**VIT_02s0033g01330 – ACB domain-containing protein, Vitis vinifera**

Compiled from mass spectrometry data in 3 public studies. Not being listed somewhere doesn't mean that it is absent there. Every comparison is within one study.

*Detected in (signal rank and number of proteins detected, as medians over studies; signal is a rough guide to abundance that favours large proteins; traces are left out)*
• berry skin (Vitis vinifera with Vitis labrusca) | no. 200 of 820 (1 study)
• berry skin | no. 510 of 940 (1 study)
• berry skin (Vitis vinifera with Vitis berlandieri with Vitis riparia) | no. 600 of 1000 (1 study)
• leaf petiole | no. 1700 of 3900 (1 study)

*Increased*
• veraison vs pre-veraison [berry mesocarp of Niagara Rosada grapevine]: 21× (n=3)
• post-veraison vs pre-veraison [berry mesocarp of Niagara Rosada grapevine]: 37× (n=3)
• post-veraison vs veraison [berry mesocarp of Niagara Rosada grapevine]: 1.6× (n=3)